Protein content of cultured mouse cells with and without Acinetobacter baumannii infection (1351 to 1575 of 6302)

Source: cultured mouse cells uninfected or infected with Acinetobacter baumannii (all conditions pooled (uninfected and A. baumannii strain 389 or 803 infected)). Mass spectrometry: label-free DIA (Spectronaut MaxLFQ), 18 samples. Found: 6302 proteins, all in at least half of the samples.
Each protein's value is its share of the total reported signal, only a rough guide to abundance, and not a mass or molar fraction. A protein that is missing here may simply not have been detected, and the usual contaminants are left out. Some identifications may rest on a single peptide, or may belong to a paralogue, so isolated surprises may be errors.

Gene	Protein name	Amount (ppm)
Prpf4	U4/U6 small nuclear ribonucleoprotein Prp4	96
Stx18	Syntaxin-18	96
Elmo1	Engulfment and cell motility protein 1	96
Epb41l2	Band 4.1-like protein 2	96
Hexb	Beta-hexosaminidase subunit beta	96
Cybb	NADPH oxidase 2	96
Exosc8	Exosome complex component RRP43	96
Sh3bp1	SH3 domain-binding protein 1	95
Nmt2	Glycylpeptide N-tetradecanoyltransferase 2	95
Rab5a	Ras-related protein Rab-5A	95
Nup93	Nuclear pore complex protein Nup93	95
Fcgr3	Low affinity immunoglobulin gamma Fc region receptor III	95
Ap2a2	AP-2 complex subunit alpha-2	95
Nudcd2	NudC domain-containing protein 2	95
Msh6	DNA mismatch repair protein Msh6	95
Ap1g1	AP-1 complex subunit gamma-1	95
Drg2	Developmentally-regulated GTP-binding protein 2	95
Znf263	Zinc finger protein 263	95
Ssbp1	Single-stranded DNA-binding protein	95
Map2k1	Dual specificity mitogen-activated protein kinase kinase 1	94
Myo18a	Unconventional myosin-XVIIIa	94
Dctn1	Dynactin subunit 1	94
Qdpr	Dihydropteridine reductase	94
Bud31	Protein BUD31 homolog	94
Smc4	Structural maintenance of chromosomes protein 4	94
Vbp1	Prefoldin subunit 3	94
Mthfd2	Bifunctional methylenetetrahydrofolate dehydrogenase/cyclohydrolase, mitochondrial	93
Eif5b	Eukaryotic translation initiation factor 5B	93
Atxn2l	Ataxin 2-like	93
Arpp19	cAMP-regulated phosphoprotein 19	93
Reep5	Receptor expression-enhancing protein	93
Smc3	Structural maintenance of chromosomes protein 3	93
Luc7l3	Luc7-like protein 3	93
Ndufs8	NADH dehydrogenase [ubiquinone] iron-sulfur protein 8, mitochondrial	92
Acaca	Acetyl-CoA carboxylase 1	92
Cdk6	Cyclin-dependent kinase 6	92
Gapvd1	GTPase-activating protein and VPS9 domain-containing protein 1	92
Txndc12	Thioredoxin domain-containing protein 12	92
Gnaq	Guanine nucleotide-binding protein G(q) subunit alpha	92
Prpf6	Pre-mRNA-processing factor 6	92
Arrb1	Beta-arrestin-1	92
Dap3	Small ribosomal subunit protein mS29	92
Arap1	Arf-GAP with Rho-GAP domain, ANK repeat and PH domain-containing protein 1	92
Pak1	non-specific serine/threonine protein kinase	92
Idh3g	Isocitrate dehydrogenase [NAD] subunit gamma 1, mitochondrial	92
Trpv2	Transient receptor potential cation channel subfamily V member 2	92
Agk	Acylglycerol kinase, mitochondrial	91
RTRAF	RNA transcription, translation and transport factor protein	91
Ebna1bp2	Probable rRNA-processing protein EBP2	91
Ap2s1	AP-2 complex subunit sigma	91
Pgm1	Phosphoglucomutase-1	91
Rassf4	Ras association domain-containing protein 4	91
Srprb	Signal recognition particle receptor subunit beta	91
Dbnl	Drebrin-like protein	91
Fam162a	Protein FAM162A	91
Plekho2	Pleckstrin homology domain-containing family O member 2	91
Eif2b4	Translation initiation factor eIF2B subunit delta	91
Sh3gl1	Endophilin-A2	91
Plod3	Multifunctional procollagen lysine hydroxylase and glycosyltransferase LH3	90
Vma22	Vacuolar ATPase assembly protein VMA22	90
Slc25a10	Mitochondrial dicarboxylate carrier	90
Lypla1	Acyl-protein thioesterase 1	90
Tra2a	Transformer-2 protein homolog alpha	90
Sp110	Sp110 nuclear body protein	90
Aarsd1	Alanyl-tRNA editing protein Aarsd1	90
Cpsf6	Cleavage and polyadenylation specificity factor subunit 6	90
Usp4	Ubiquitin carboxyl-terminal hydrolase 4	90
Stub1	E3 ubiquitin-protein ligase CHIP	89
Nploc4	Nuclear protein localization protein 4 homolog	89
Sdcbp	Syntenin-1	89
Tomm22	Mitochondrial import receptor subunit TOM22 homolog	89
Golt1b	Vesicle transport protein GOT1B	89
Gps1	COP9 signalosome complex subunit 1	89
Tlr13	Toll-like receptor 13	89
Uhrf1	E3 ubiquitin-protein ligase UHRF1	89
Pcnp	PEST proteolytic signal-containing nuclear protein	89
Sacm1l	Phosphatidylinositol-3-phosphatase SAC1	89
Cyth4	Cytohesin-4	89
Gstm1	Glutathione S-transferase Mu 1	89
Rnf114	E3 ubiquitin-protein ligase RNF114	89
Mavs	Mitochondrial antiviral-signaling protein	89
Psmd5	26S proteasome non-ATPase regulatory subunit 5	89
Bysl	Bystin	89
Pabpc4	Polyadenylate-binding protein	88
QNG1	Queuosine 5'-phosphate N-glycosylase/hydrolase	88
Ptcd3	Small ribosomal subunit protein mS39	88
Stxbp2	Syntaxin-binding protein 2	88
Hspa14	Heat shock 70 kDa protein 14	88
Ctbp1	C-terminal-binding protein 1	88
Dnajc8	DnaJ homolog subfamily C member 8	87
Pcca	Propionyl-CoA carboxylase alpha chain, mitochondrial	87
Snx9	Sorting nexin-9	87
Psmb7	Proteasome subunit beta type-7	87
Heatr1	HEAT repeat-containing protein 1	87
Luc7l	Putative RNA-binding protein Luc7-like 1	87
Macroh2a2	Core histone macro-H2A.2	87
Gtf2b	Transcription initiation factor IIB	87
Ahcyl2	Putative adenosylhomocysteinase 3	87
Tnfaip2	Tumor necrosis factor alpha-induced protein 2	87
Dnase1l1	Deoxyribonuclease-1-like 1	87
Smarca4	SWI/SNF-related matrix-associated actin-dependent regulator of chromatin subfamily A member 4	87
Eps15l1	Epidermal growth factor receptor substrate 15-like 1	86
Nt5dc2	5'-nucleotidase domain containing 2	86
Sri	Sorcin	86
Pycr1	Pyrroline-5-carboxylate reductase 1, mitochondrial	86
Safb2	Scaffold attachment factor B2	86
Eif2ak2	Interferon-induced, double-stranded RNA-activated protein kinase	86
Camk2d	calcium/calmodulin-dependent protein kinase	86
Ptpn13	Tyrosine-protein phosphatase non-receptor type 13	86
Gmppb	Mannose-1-phosphate guanylyltransferase catalytic subunit beta	86
Bsg	Basigin	85
Ca2	Carbonic anhydrase 2	85
Marchf5	E3 ubiquitin-protein ligase MARCHF5	85
Prex1	Phosphatidylinositol 3,4,5-trisphosphate-dependent Rac exchanger 1 protein	85
Erp44	Endoplasmic reticulum resident protein 44	85
Hibadh	3-hydroxyisobutyrate dehydrogenase, mitochondrial	85
Nucb1	Nucleobindin-1	85
Htra2	Serine protease HTRA2, mitochondrial	85
Tcof1	Treacle protein	85
Ndufb4	NADH dehydrogenase [ubiquinone] 1 beta subcomplex subunit 4	85
Cpne8	Copine-8	85
Opa1	Dynamin-like GTPase OPA1, mitochondrial	85
Coq6	Ubiquinone biosynthesis monooxygenase COQ6, mitochondrial	85
Rbpj	Recombining binding protein suppressor of hairless	84
Plxnb2	Plexin-B2	84
Iqgap2	Ras GTPase-activating-like protein IQGAP2	84
Klc1	Kinesin light chain	84
Rprd1b	Regulation of nuclear pre-mRNA domain-containing protein 1B	84
Vrk1	Serine/threonine-protein kinase VRK1	84
Fkbp5	Peptidyl-prolyl cis-trans isomerase FKBP5	84
Zbtb8os	Protein archease	84
Gcat	2-amino-3-ketobutyrate coenzyme A ligase, mitochondrial	84
Tapbp	Tapasin	84
Rras	Ras-related protein R-Ras	84
Sqle	Squalene monooxygenase	84
Smc2	Structural maintenance of chromosomes protein 2	84
Atp6v1f	V-type proton ATPase subunit F	84
Mrpl23	Large ribosomal subunit protein uL23m	83
Cops6	COP9 signalosome complex subunit 6	83
Mrps34	Small ribosomal subunit protein mS34	83
Pold1	DNA polymerase delta catalytic subunit	83
Huwe1	E3 ubiquitin-protein ligase HUWE1	83
Rab8b	Ras-related protein Rab-8B	83
Gas7	Growth arrest specific 7	83
Ctnnbl1	Beta-catenin-like protein 1	83
Pigk	GPI-anchor transamidase	83
Arl8a	ADP-ribosylation factor-like protein 8A	83
Ppp2r5d	Serine/threonine-protein phosphatase 2A 56 kDa regulatory subunit	83
Copg2	Coatomer subunit gamma-2	83
Erap1	Endoplasmic reticulum aminopeptidase 1	83
Plp2	Proteolipid protein 2	83
Timm50	Mitochondrial import inner membrane translocase subunit TIM50	83
Baz1b	Tyrosine-protein kinase BAZ1B	83
Slc25a1	Tricarboxylate transport protein, mitochondrial	83
Pds5a	Sister chromatid cohesion protein PDS5 homolog A	82
Tlr2	Toll-like receptor 2	82
Bcat2	Branched-chain-amino-acid aminotransferase, mitochondrial	82
Aip	AH receptor-interacting protein	82
Pigs	GPI-anchor transamidase component PIGS	82
Nubp2	Cytosolic Fe-S cluster assembly factor NUBP2	82
Pcmt1	Protein-L-isoaspartate(D-aspartate) O-methyltransferase	82
Emc1	ER membrane protein complex subunit 1	82
Ap3m1	AP-3 complex subunit mu-1	82
Unc93b1	Protein unc-93 homolog B1	82
Txndc17	Thioredoxin domain-containing protein 17	82
Arl8b	ADP-ribosylation factor-like protein 8B	82
Apip	Methylthioribulose-1-phosphate dehydratase	81
Clns1a	Methylosome subunit pICln	81
Sirpa	Tyrosine-protein phosphatase non-receptor type substrate 1	81
Snx18	Sorting nexin	81
Dhx58	ATP-dependent RNA helicase DHX58	81
Rbm8a	RNA-binding protein 8A	81
Rrp12	RRP12-like protein	81
Snx17	Sorting nexin-17	81
Pals2	Protein PALS2	81
Rps6ka3	Ribosomal protein S6 kinase alpha-3	81
Nup205	Nucleoporin 205	81
Chmp4b	Charged multivesicular body protein 4b	81
Vps53	Vacuolar protein sorting-associated protein 53 homolog	81
Wdr26	WD repeat-containing protein 26	81
Grhpr	Glyoxylate reductase/hydroxypyruvate reductase	81
Metap1	Methionine aminopeptidase 1	81
Rala	Ras-related protein Ral-A	81
Glmp	Glycosylated lysosomal membrane protein	81
Srp54	Signal recognition particle subunit SRP54	81
Mov10	Putative helicase MOV-10	81
Slx9	Ribosome biogenesis protein SLX9 homolog	80
Nagk	N-acetyl-D-glucosamine kinase	80
Eif3j1	Eukaryotic translation initiation factor 3 subunit J-A	80
Sf3b4	Splicing factor 3B subunit 4	80
Cbr1	Carbonyl reductase [NADPH] 1	80
Nup155	Nuclear pore complex protein Nup155	80
Pfdn5	Prefoldin subunit 5	80
Znf593	Zinc finger protein 593	80
Prmt5	Protein arginine N-methyltransferase 5	80
Pycr3	Pyrroline-5-carboxylate reductase 3	80
Macf1	Microtubule-actin cross-linking factor 1, isoforms 1/2/3/4	80
Atp6v0a1	V-type proton ATPase 116 kDa subunit a 1	80
Fubp3	Far upstream element (FUSE) binding protein 3	80
Tom1	Target of Myb1 membrane trafficking protein	80
Ftsj3	pre-rRNA 2'-O-ribose RNA methyltransferase FTSJ3	80
Trim25	E3 ubiquitin/ISG15 ligase TRIM25	79
Znf207	BUB3-interacting and GLEBS motif-containing protein ZNF207	79
Cnot1	CCR4-NOT transcription complex subunit 1	79
Iars2	Isoleucine--tRNA ligase, mitochondrial	79
Myl12a	Myosin, light chain 12A, regulatory, non-sarcomeric	79
Dhx36	ATP-dependent DNA/RNA helicase DHX36	79
Ptgs1	Prostaglandin G/H synthase 1	79
Taok3	Serine/threonine-protein kinase TAO3	79
Atp5mk	ATP synthase F(0) complex subunit k, mitochondrial	79
Prkar2a	Protein kinase, cAMP dependent regulatory, type II alpha	79
Gna13	Guanine nucleotide-binding protein subunit alpha-13	79
Mrps23	Small ribosomal subunit protein mS23	79
Lss	Lanosterol synthase	79
Arhgap45	Rho GTPase activating protein 45	79
Pdxdc1	Pyridoxal-dependent decarboxylase domain-containing protein 1	79
Wdr18	WD repeat-containing protein 18	79
Tbl3	Transducin beta-like protein 3	79
Mia2	MIA SH3 domain ER export factor 2	79
Plpbp	Pyridoxal phosphate homeostasis protein	78
Mri1	Methylthioribose-1-phosphate isomerase	78
Myadm	Myeloid-associated differentiation marker	78
Banf1	Barrier-to-autointegration factor	78
Mrpl11	Large ribosomal subunit protein uL11m	78
Pitpna	Phosphatidylinositol transfer protein alpha isoform	78